**Endothelial differentiation-related factor 1 (Edf1) in Mus musculus [Q9JMG1] (entries 1 to 172 of 345)**

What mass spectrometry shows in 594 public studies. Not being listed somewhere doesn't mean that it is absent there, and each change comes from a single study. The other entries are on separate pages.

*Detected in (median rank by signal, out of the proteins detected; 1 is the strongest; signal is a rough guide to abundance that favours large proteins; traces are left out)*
lung adenocarcinoma cells [rank 330 of 5500 (1 study)]
MEF cells [rank 380 of 5100 (1 study)]
pancreas [rank 570 of 7000 (3 studies, 540 to 1800)]
pancreatic cancer cells [rank 710 of 7100 (1 study)]
BMA3.1A7 cells [rank 670 of 5500 (1 study)]
cardiac outflow tract [rank 740 of 6200 (1 study)]
small cell lung cancer cells [rank 720 of 5700 (1 study)]
tenocytes [rank 790 of 6200 (1 study)]
CGR8 cells [rank 830 of 6000 (1 study)]
blood progenitor cells [rank 970 of 8300 (1 study)]
kidney glomerulus [rank 1000 of 8800 (1 study)]
Hoxb8-FL cells [rank 560 of 2600 (1 study)]
immortalized bone marrow-derived macrophages [rank 740 of 4400 (5 studies, 170 to 2100)]
bone marrow inflammatory monocytes [rank 900 of 6700 (1 study)]
leukemia stem cells [rank 870 of 6100 (2 studies, 850 to 890)]
Hoxb8 progenitor cells [rank 780 of 4800 (1 study)]
CD8+ T cells [rank 940 of 6500 (14 studies, middle half 760 to 1200)]
marginal zone B cells [rank 820 of 4900 (1 study)]
splenic marginal zone B cells [rank 820 of 4900 (1 study)]
J774A.1 cells [rank 940 of 5900 (1 study)]
cortical neurons [rank 950 of 6000 (5 studies, 800 to 3100)]
renal proximal tubule cells [rank 560 of 2000 (1 study)]
pancreatic epithelial cells [rank 910 of 5400 (1 study)]
muscle stem cells [rank 960 of 5900 (2 studies, 810 to 1100)]
BV-2 cells [rank 990 of 6000 (5 studies, 550 to 1500)]
neural progenitor cells [rank 870 of 4600 (2 studies, 710 to 1000)]
induced regulatory T cells [rank 790 of 3800 (1 study)]
mast cells [rank 1100 of 6600 (1 study)]
embryonic cerebral cortex [rank 1000 of 6200 (2 studies, 840 to 1200)]
posterior presomitic mesoderm [rank 1100 of 7400 (1 study)]
skin fibroblasts [rank 970 of 5400 (1 study)]
cultured microglia [rank 1100 of 7000 (1 study)]
CD4+ T cells [rank 1100 of 6100 (9 studies, middle half 950 to 1500)]
lens [rank 770 of 3100 (2 studies, 470 to 1100)]
intestine [rank 1200 of 7600 (3 studies, 870 to 1900)]
embryonic stem cells [rank 1000 of 5000 (25 studies, middle half 820 to 1200)]
neuroblastoma tumor [rank 1300 of 8200 (2 studies, 1100 to 1500)]
Pfa1 embryonic fibroblasts [rank 640 of 1900 (1 study)]
GT1-7 cells [rank 900 of 3700 (1 study)]
head [rank 1100 of 5800 (1 study)]
MutuDC cells [rank 1200 of 6400 (1 study)]
pancreatic cancer organoids [rank 1100 of 5100 (1 study)]
somites [rank 1300 of 7500 (1 study)]
Pfa1 cells [rank 980 of 4100 (1 study)]
Neuro-2a cells [rank 1100 of 5200 (4 studies, 670 to 1300)]
Paneth cells [rank 1000 of 4600 (1 study)]
embryonic fibroblasts [rank 1100 of 5000 (25 studies, middle half 790 to 1400)]
anterior presomitic mesoderm [rank 1400 of 7500 (1 study)]
pluripotent stem cells [rank 1300 of 7000 (1 study)]
cancer-associated fibroblasts [rank 1200 of 5500 (1 study)]
testis [rank 1400 of 7200 (5 studies, 1200 to 4300)]
kidney abscess (Mus musculus with Staphylococcus aureus) [rank 740 of 2100 (1 study)]
Paneth cells (Mus musculus with Salmonella enterica) [rank 1100 of 4600 (1 study)]
spermatogonia [rank 1300 of 5900 (2 studies, 720 to 1900)]
Ba/F3 cells [rank 1200 of 4900 (3 studies, 830 to 1500)]
kidney tubules [rank 1300 of 6100 (2 studies, 1300 to 1400)]
natural killer cells [rank 1100 of 4600 (2 studies, 1000 to 1300)]
peripheral nerve [rank 920 of 2900 (1 study)]
femur [rank 1000 of 3700 (2 studies, 810 to 1300)]
diaphragm [rank 1300 of 6100 (1 study)]
quadriceps muscle [rank 960 of 3100 (3 studies, 410 to 1700)]
sublingual gland [rank 1100 of 3900 (1 study)]
small intestine epithelium [rank 1200 of 4900 (1 study)]
spleen B cells [rank 1300 of 5900 (2 studies, 1200 to 1400)]
submandibular gland [rank 1100 of 3900 (1 study)]
cytotoxic T cells [rank 1400 of 6600 (5 studies, 1300 to 2100)]
LM3 cells [rank 1400 of 5800 (1 study)]
thymus [rank 1600 of 7800 (3 studies, 820 to 1700)]
blastocyst [rank 1200 of 4300 (4 studies, 1000 to 2200)]
mIMCD-3 cells [rank 1300 of 5100 (2 studies, 1200 to 1400)]
primary hepatocytes [rank 1300 of 4900 (2 studies, 980 to 1600)]
microglia [rank 1400 of 6100 (8 studies, middle half 980 to 1800)]
embryo [rank 1400 of 5400 (2 studies, 950 to 1800)]
bone marrow pro/pre-B cells [rank 1200 of 4200 (1 study)]
pelvis [rank 1500 of 6100 (1 study)]
mammary tumor cells [rank 990 of 2800 (2 studies, 830 to 1200)]
bone marrow monocytes [rank 1200 of 4100 (1 study)]
γδT17 cells [rank 1500 of 6100 (1 study)]
muscle [rank 1100 of 3500 (2 studies, 1100 to 1200)]
hematopoietic progenitor cells [rank 1500 of 6600 (1 study)]
abscess interface (Mus musculus with Staphylococcus aureus) [rank 890 of 2200 (1 study)]
extensor digitorum longus muscle [rank 1100 of 3400 (2 studies, 860 to 1400)]
glomeruli [rank 1900 of 9700 (1 study)]
gastruloids [rank 1400 of 5000 (1 study)]
kidney cortex [rank 810 of 1800 (1 study)]
forebrain [rank 1700 of 7600 (1 study)]
hepatocytes [rank 1600 of 6600 (3 studies, 240 to 2700)]
epididymal white adipose tissue [rank 1500 of 6200 (3 studies, 1000 to 3800)]
RAW264.7 cells [rank 1400 of 5300 (3 studies, 800 to 2500)]
kidney medullary cells [rank 1300 of 4200 (1 study)]
MPC3 cells [rank 990 of 2500 (1 study)]
CLU177 cells [rank 1300 of 4100 (1 study)]
retina [rank 1300 of 4400 (13 studies, middle half 1000 to 1400)]
B16 cells [rank 1500 of 5600 (1 study)]
Hepa 1-6 cells [rank 1600 of 6100 (2 studies, 640 to 2500)]
splenic red pulp macrophages [rank 1600 of 6400 (1 study)]
MIN6 cells [rank 1500 of 5600 (2 studies, 1100 to 1900)]
spleen [rank 1600 of 6300 (12 studies, middle half 1300 to 2000)]
soleus muscle [rank 1400 of 4500 (6 studies, 590 to 2600)]
skeletal muscle [rank 1200 of 3500 (14 studies, middle half 830 to 1600)]
neural stem cells [rank 1300 of 4000 (3 studies, 470 to 2300)]
AML12 cells [rank 1300 of 4100 (3 studies, 940 to 1700)]
bone marrow [rank 1400 of 4400 (4 studies, 890 to 2200)]
B16-F10 cells [rank 1800 of 7400 (1 study)]
cortical cultures [rank 1100 of 2700 (2 studies, 440 to 1700)]
spinal cord stem cell cultures [rank 1500 of 4900 (1 study)]
lymph node T cells [rank 1800 of 7000 (1 study)]
cerebellum [rank 1700 of 6000 (7 studies, 1100 to 2800)]
peritoneal macrophages [rank 1800 of 6800 (1 study)]
morula [rank 1400 of 4300 (2 studies, 1300 to 1500)]
spinal cord macrophages [rank 2000 of 8400 (1 study)]
preCFU-E bone marrow progenitors [rank 1400 of 4400 (1 study)]
gastrocnemius muscle [rank 1300 of 3800 (4 studies, 770 to 1800)]
fibroblasts [rank 1700 of 6400 (2 studies, 1600 to 1800)]
T cells [rank 1500 of 5100 (4 studies, 630 to 2100)]
iKras PDAC cells [rank 1500 of 5100 (1 study)]
spinal cord neural stem cells [rank 1600 of 5400 (1 study)]
gonadal adipose tissue [rank 1700 of 6400 (1 study)]
hepatoma cells [rank 2000 of 8600 (1 study)]
forearm bone [rank 1800 of 6400 (1 study)]
blood basophils [rank 1300 of 3700 (1 study)]
intestinal crypts [rank 1400 of 4100 (1 study)]
tibialis anterior muscle [rank 1100 of 2500 (2 studies, 660 to 1500)]
alveolar macrophages [rank 1400 of 4000 (1 study)]
neocortex [rank 1600 of 5100 (1 study)]
dorsal root ganglion [rank 2000 of 7900 (3 studies, 2000 to 3400)]
brainstem [rank 1600 of 5000 (2 studies)]
colon [rank 1600 of 4800 (7 studies, 1200 to 2900)]
colon crypt stem cells [rank 920 of 1600 (1 study)]
bone marrow-derived macrophages [rank 1800 of 6200 (8 studies, middle half 1600 to 2000)]
liver [rank 1700 of 5100 (77 studies, middle half 1400 to 2000)]
NIH-3T3 cells [rank 1600 of 4900 (7 studies, 560 to 2300)]
LLC cells [rank 1700 of 5500 (1 study)]
cardiac endothelial cells [rank 1100 of 2100 (1 study)]
Hoxb8-derived macrophages [rank 1700 of 5100 (2 studies, 1300 to 2100)]
RIL-175 cells [rank 1000 of 1900 (1 study)]
reticulocytes [rank 1100 of 2000 (1 study)]
adipose tissue [rank 1900 of 6500 (1 study)]
primary myoblasts [rank 1700 of 5000 (2 studies, 1300 to 2100)]
left ventricle [rank 1700 of 4900 (4 studies, 1200 to 2100)]
preMegE bone marrow progenitors [rank 1600 of 4200 (1 study)]
retinal progenitor cells [rank 1700 of 4700 (1 study)]
activated B cells [rank 2200 of 7800 (2 studies, 1000 to 3300)]
lineage-negative bone marrow cells [rank 1600 of 4000 (1 study)]
naive CD8+ T cells [rank 1700 of 4700 (2 studies, 940 to 2500)]
prostate [rank 1400 of 3100 (2 studies, 840 to 1900)]
round spermatids [rank 1900 of 6100 (2 studies, 1600 to 2300)]
dorsal root ganglion macrophages [rank 1100 of 1900 (1 study)]
intestinal organoids [rank 1700 of 4600 (3 studies, 1400 to 1700)]
liver sinusoidal endothelial cells [rank 2000 of 6500 (1 study)]
splenic CD4+ T cells [rank 1000 of 1700 (1 study)]
flexor digitorum brevis muscle [rank 1000 of 1700 (1 study)]
glomerulus [rank 1800 of 5100 (4 studies, 720 to 2600)]
B cells [rank 2000 of 6000 (3 studies, 1700 to 2500)]
reprogrammed hepatocytes [rank 1600 of 3800 (1 study)]
granulosa cells [rank 1500 of 3200 (1 study)]
right ventricle [rank 1900 of 5000 (2 studies, 1700 to 2100)]
subcutaneous white adipose tissue [rank 2100 of 6100 (3 studies, 2100 to 3100)]
jejunum [rank 2200 of 6700 (2 studies, 2100 to 2300)]
large intestine [rank 2300 of 7300 (1 study)]
peritoneal exudate cells [rank 1900 of 4700 (1 study)]
lung neutrophils [rank 1700 of 3800 (1 study)]
dentate gyrus [rank 1900 of 4700 (1 study)]
muscle-tendon junction [rank 1600 of 3400 (1 study)]
muscle satellite cells [rank 1400 of 2700 (1 study)]
AML cells [rank 2100 of 5600 (1 study)]
saliva [rank 1400 of 2700 (1 study)]
bEnd.3 cells [rank 2100 of 5300 (2 studies, 2000 to 2100)]
activated T cells [rank 1300 of 2300 (1 study)]
sciatic nerve [rank 2300 of 6400 (5 studies, 1100 to 3200)]
visceral adipose tissue [rank 2200 of 6300 (2 studies, 1100 to 3400)]
lung tumor [rank 2000 of 5000 (2 studies, 1400 to 2600)]